Lipids of mouse gastric antrum tissue, negative-mode LC-MS

Whole tissue from the mouse gastric antrum was dissected, rinsed and flash-frozen, then analysed by untargeted lipidomics in negative ion mode. This mode detects ethanolamine phospholipids, free fatty acids and ceramides well. The antrum is the distal, mucus- and gastrin-producing part of the stomach.

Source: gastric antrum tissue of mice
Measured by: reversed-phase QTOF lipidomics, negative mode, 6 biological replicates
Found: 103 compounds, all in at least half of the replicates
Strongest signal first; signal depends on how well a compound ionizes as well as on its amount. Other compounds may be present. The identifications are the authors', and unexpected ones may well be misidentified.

PE P-36:4 or PE O-36:5
PE O-34:2
PE O-38:6
PE O-34:2 or PE P-34:1
PE P-38:4 or PE O-38:5
FA 18:2
PE 38:4
FA 18:1
Cer 34:1;O2
Cer 42:1;O2
PC P-34:2 or PC O-34:3
PE O-36:2 or PE P-36:1
Cer 40:1;O2
SM 34:1;O2
PC O-34:2
PE 36:4
PC 36:4
Cer 42:2;O2
Cer 38:1
Cer 36:1;O2
PE O-40:5 or PE P-40:4
Cer 44:1;O2
PE O-40:7
PC 38:4
SM 42:2;O2
PC 36:2
FA 20:1
PC P-36:4 or PC O-36:5
PC 36:3
PC 32:0
PC 36:1
Cer 42:0;O2
Cer 41:1;O2
Cer 34:2;O2
SM 36:1;O2
PC P-34:0 or PC O-34:1
PE 34:2
PC 38:6
FA 18:3
GlcCer 40:1;O2
Cer 40:0;O2
GlcCer 42:1;O2
SM 34:2;O2
PE 36:3
PC 38:5
FA 24:0
PE O-40:6 or PE P-40:5
SM 38:1;O2
PE O-38:3
PC 35:4
PC P-36:3 or PC O-36:4
LPC 16:0
PC 32:1
PC 40:7
SM 42:3;O2
GlcCer 38:1;O2
FA 22:0
PC 34:0
PC 40:6
SM 36:2;O2
Cer 34:0;O2
SM 41:1;O2
LPC 18:1
PC 38:3
FA 16:1
PC 40:4
PC O-32:0
LPC 18:2
GlcCer 42:2
GlcCer 41:1;O2
PC 36:5
PC 34:3
SM 40:2;O2
FA 22:1
PC 40:8
SM 34:0
Cer 39:1;O2
FA 26:0
PC 32:2
PC 40:5
PC O-32:1
FA 24:1
Cer 33:1;O2
PC 34:4
PE O-38:5
SM 39:1;O2
LPC 18:0
LPE 20:4
PC P-38:4 or PC O-38:5
SM 32:1;O2
SM 38:2;O2
PE 36:1
SM 41:2;O2
PC 35:2
PC 35:1
PC 37:4
SM 33:1;O2
FA 22:2
FA 17:1
LPE 22:0
LPC 20:1
LPC 16:1
LPC 20:2

Ether-linked phosphatidylethanolamines (which include plasmalogens) are the most prominent lipids. Many ceramide species also rank high, together with free linoleic and oleic acids.